== Mus musculus Cdk5, Cyclin-dependent kinase 5 (entries 1 to 162 of 325) ==

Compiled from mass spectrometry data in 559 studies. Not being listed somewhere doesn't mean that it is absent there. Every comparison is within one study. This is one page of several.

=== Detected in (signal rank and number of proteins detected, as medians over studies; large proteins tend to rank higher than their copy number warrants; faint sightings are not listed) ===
  hippocampal graft (Homo sapiens with Mus musculus); rank 440 of 7600 (1 study)
  late 1-cell embryo; rank 510 of 5200 (2 studies, 480 to 540)
  late 2-cell embryo; rank 520 of 5200 (2 studies, 520 to 530)
  MII oocytes; rank 510 of 3800 (4 studies, 430 to 620)
  full-grown oocytes; rank 490 of 3200 (2 studies, 460 to 520)
  corpus callosum; rank 650 of 5100 (2 studies, 610 to 690)
  2-cell embryo; rank 440 of 1800 (2 studies, 390 to 500)
  germinal vesicle oocytes; rank 640 of 3800 (2 studies, 450 to 820)
  1-cell embryo; rank 490 of 2000 (2 studies, 440 to 540)
  striatum; rank 760 of 4700 (11 studies, middle half 670 to 970)
  hippocampal neurons; rank 980 of 7300 (2 studies, 510 to 1400)
  oocytes and preimplantation embryos; rank 600 of 2600 (1 study)
  oocytes; rank 540 of 2000 (7 studies, 130 to 2300)
  brain; rank 830 of 4700 (44 studies, middle half 700 to 1200)
  hippocampus; rank 780 of 4100 (46 studies, middle half 640 to 960)
  hypothalamus; rank 790 of 3900 (9 studies, middle half 560 to 1100)
  primary neurons; rank 1200 of 9200 (1 study)
  ventral tegmental area; rank 720 of 3200 (1 study)
  4-cell embryo; rank 530 of 1700 (4 studies, 500 to 580)
  prefrontal cortex; rank 960 of 5600 (4 studies, 720 to 1300)
  nucleus pulposus; rank 840 of 4300 (1 study)
  olfactory bulb; rank 780 of 3600 (3 studies, 410 to 870)
  metaphase II oocytes; rank 530 of 1600 (1 study)
  8-cell embryo; rank 570 of 1900 (4 studies, 560 to 590)
  hippocampal CA pyramidal cell layer; rank 810 of 3800 (1 study)
  frontal cortex; rank 870 of 4200 (3 studies, 360 to 1100)
  thalamus; rank 970 of 5200 (2 studies, 770 to 1200)
  mini-oocytes; rank 1100 of 6000 (1 study)
  cultured hippocampal neurons; rank 910 of 4400 (1 study)
  neural retina; rank 1100 of 6200 (2 studies, 1000 to 1100)
  medial prefrontal cortex; rank 680 of 2400 (1 study)
  brainstem; rank 980 of 5000 (2 studies, 870 to 1100)
  cortex; rank 820 of 3400 (4 studies, 640 to 1200)
  midbrain; rank 1000 of 5100 (1 study)
  spinal cord; rank 820 of 3300 (5 studies, 640 to 900)
  dentate gyrus granule cell layer; rank 880 of 3700 (1 study)
  morula; rank 710 of 2400 (4 studies, 440 to 810)
  cerebellum; rank 990 of 4500 (10 studies, middle half 830 to 1400)
  cerebral cortex; rank 1000 of 4400 (16 studies, middle half 760 to 1200)
  testis; rank 1100 of 5500 (8 studies, middle half 1100 to 1300)
  cerebral microvessels; rank 760 of 2300 (1 study)
  motor cortex; rank 720 of 2100 (1 study)
  forebrain excitatory neurons; rank 1100 of 4700 (1 study)
  dentate gyrus; rank 1000 of 3800 (2 studies, 510 to 1500)
  spinal cord stem cell cultures; rank 1100 of 4900 (1 study)
  lung fibroblasts; rank 1400 of 7100 (1 study)
  preosteoclasts; rank 1200 of 5600 (1 study)
  dorsal root ganglion; rank 1500 of 7900 (3 studies, 990 to 1600)
  cortical neurons; rank 1300 of 5200 (8 studies, middle half 840 to 1900)
  peripheral nerve; rank 980 of 2900 (1 study)
  cortical astrocytes; rank 1500 of 6500 (1 study)
  subcutaneous adipose tissue; rank 1700 of 8700 (1 study)
  quadriceps muscle; rank 1200 of 4200 (2 studies, 550 to 1900)
  visceral adipose tissue; rank 1800 of 8700 (1 study)
  adipose tissue; rank 1500 of 6500 (1 study)
  circle of Willis; rank 1200 of 4000 (1 study)
  cortico-hippocampal neurons; rank 1200 of 3800 (1 study)
  retina; rank 1200 of 3800 (14 studies, middle half 890 to 1400)
  ventral mesencephalon; rank 770 of 1500 (1 study)
  sciatic nerve; rank 1500 of 5500 (6 studies, 960 to 2000)
  Purkinje cells; rank 1100 of 2600 (1 study)
  nucleus accumbens; rank 850 of 1700 (4 studies, 620 to 930)
  caudate putamen; rank 800 of 1500 (1 study)
  medial forebrain bundle; rank 810 of 1500 (1 study)
  lens fiber cells; rank 1000 of 2300 (1 study)
  Hoxb8-derived macrophages; rank 1500 of 5100 (2 studies, 1500 to 1600)
  pancreas; rank 1800 of 7400 (2 studies, 1400 to 2300)
  forebrain; rank 1500 of 4700 (2 studies, 750 to 2200)
  hippocampal slice culture; rank 910 of 1800 (1 study)
  astrocytes; rank 1800 of 6800 (2 studies)
  lung adenocarcinoma cells; rank 1600 of 5500 (1 study)
  mixed forebrain culture; rank 1300 of 3300 (1 study)
  liver sinusoidal endothelial cells; rank 1800 of 6500 (1 study)
  muscle-tendon junction; rank 1300 of 3400 (1 study)
  reticulocytes; rank 1000 of 1900 (1 study)
  LM3 cells; rank 1800 of 5800 (1 study)
  GT1-7 cells; rank 1400 of 3700 (1 study)
  cultured microglia; rank 2000 of 7000 (1 study)
  brown adipose tissue; rank 1600 of 4700 (7 studies, 670 to 3000)
  intestinal epithelial cells; rank 2000 of 7300 (1 study)
  brain endothelial cells; rank 1700 of 5500 (3 studies, 1500 to 2200)
  embryo head; rank 2000 of 7400 (1 study)
  bone marrow-derived macrophages; rank 1900 of 6200 (7 studies, 1300 to 2700)
  B16 cells; rank 1800 of 5600 (1 study)
  B16-F10 cells; rank 2100 of 7400 (1 study)
  diaphragm; rank 1900 of 6100 (1 study)
  MH22a cells; rank 1900 of 6300 (1 study)
  cancer-associated fibroblasts; rank 1800 of 5500 (1 study)
  bEnd.3 cells; rank 1900 of 5300 (2 studies, 1700 to 2100)
  proximal colon; rank 2000 of 5900 (1 study)
  iKras PDAC cells; rank 1900 of 5100 (1 study)
  Th2 cells; rank 2200 of 7200 (2 studies, 1900 to 2600)
  NSC-34 cells; rank 2100 of 6300 (1 study)
  distal colon; rank 2100 of 6000 (1 study)
  right atrium; rank 2000 of 5500 (2 studies, 1900 to 2100)
  submandibular gland; rank 1700 of 3900 (1 study)
  pericytes; rank 1900 of 5000 (1 study)
  intestine; rank 2400 of 7600 (3 studies, 2100 to 3200)
  peritoneal macrophages; rank 2300 of 6800 (1 study)
  sublingual gland; rank 1700 of 3900 (1 study)
  ML-1 cells; rank 2300 of 7000 (1 study)
  N9 microglia; rank 2200 of 6300 (1 study)
  cortical neurons (Mus musculus with West Nile virus); rank 2000 of 4800 (1 study)
  macrophages; rank 2100 of 5500 (2 studies, 1700 to 2500)
  left atrium; rank 2100 of 5300 (2 studies, 1900 to 2200)
  kidney glomerulus; rank 2700 of 8800 (1 study)
  neocortex; rank 2100 of 5100 (1 study)
  embryo; rank 2100 of 5400 (2 studies, 670 to 3500)
  embryonic cerebral cortex; rank 2300 of 6200 (2 studies, 2200 to 2300)
  3T3-L1 adipocytes; rank 1600 of 3000 (1 study)
  kidney medullary cells; rank 1900 of 4200 (1 study)
  soleus muscle; rank 2000 of 4900 (4 studies, 1300 to 2700)
  neuroblastoma tumor; rank 2700 of 8200 (2 studies, 2600 to 2700)
  muscle; rank 1700 of 3500 (1 study)
  calvarial osteoblasts; rank 2100 of 4800 (1 study)
  primary myoblasts; rank 2300 of 6000 (1 study)
  spermatocytes; rank 2500 of 7000 (1 study)
  inhibitory forebrain neurons; rank 1800 of 3800 (1 study)
  ileum; rank 2300 of 6100 (1 study)
  LLC cells; rank 2200 of 5500 (1 study)
  pluripotent stem cells; rank 2500 of 7000 (1 study)
  AML12 cells; rank 2300 of 5800 (2 studies, 1500 to 3000)
  prostate; rank 1700 of 3100 (2 studies, 1600 to 1800)
  small cell lung cancer cells; rank 2300 of 5700 (1 study)
  pancreatic islets; rank 2600 of 7200 (4 studies, 1700 to 2900)
  blastocyst; rank 2000 of 4300 (4 studies, 1300 to 2300)
  stomach; rank 2700 of 7700 (3 studies, 1700 to 3000)
  BV-2 cells; rank 2800 of 8100 (1 study)
  aorta; rank 2100 of 4600 (2 studies, 1000 to 3200)
  left ventricle; rank 2200 of 4800 (5 studies, 1400 to 2500)
  blood myeloid cells; rank 2400 of 6000 (1 study)
  embryonic fibroblasts; rank 2500 of 6500 (18 studies, middle half 2300 to 2900)
  NIH-3T3 cells; rank 2300 of 5300 (4 studies, 1700 to 2900)
  spinal cord macrophages; rank 2900 of 8400 (1 study)
  kidney; rank 2400 of 5800 (20 studies, middle half 1900 to 3100)
  neural stem cells; rank 2600 of 6500 (2 studies, 2300 to 2800)
  marginal zone B cells; rank 2200 of 4900 (1 study)
  tenocytes; rank 2500 of 6200 (1 study)
  splenic marginal zone B cells; rank 2200 of 4900 (1 study)
  BMA3.1A7 cells; rank 2400 of 5500 (1 study)
  heart; rank 2200 of 4500 (20 studies, middle half 2000 to 2500)
  IMG microglial cells; rank 2800 of 7700 (2 studies, 2500 to 3200)
  cortical GFP-negative cells; rank 2200 of 4700 (1 study)
  C2C12 myotubes; rank 2000 of 3800 (3 studies, 1300 to 3500)
  colon; rank 2900 of 8200 (4 studies, 1900 to 3300)
  podocytes; rank 2400 of 5500 (2 studies, 2300 to 2500)
  pancreatic cancer organoids; rank 2300 of 5100 (1 study)
  cortical cultures; rank 2200 of 4200 (1 study)
  spinal cord neural stem cells; rank 2400 of 5400 (1 study)
  muscle stem cells; rank 2600 of 5900 (2 studies, 2500 to 2600)
  skeletal muscle; rank 2000 of 3700 (7 studies, 1100 to 2500)
  right ventricle; rank 2400 of 4900 (3 studies, 1900 to 2600)
  colon epithelial cells; rank 2600 of 5800 (4 studies, 1800 to 4400)
  epididymal white adipose tissue; rank 2500 of 5500 (4 studies, 1600 to 3300)
  reprogrammed hepatocytes; rank 2100 of 3800 (1 study)
  thoracic aorta; rank 3000 of 7900 (1 study)
  C2C12 cells; rank 2600 of 6100 (2 studies, 2600 to 2700)
  glomerulus; rank 2700 of 6100 (3 studies, 2600 to 3300)
  activated B cells; rank 3000 of 7800 (2 studies, 2900 to 3200)
  fibroblasts; rank 2700 of 6400 (2 studies, 2700 to 2800)
  pancreatic epithelial cells; rank 2500 of 5400 (1 study)
  cortical cultures (Mus musculus with Human alphaherpesvirus 1); rank 2200 of 4100 (1 study)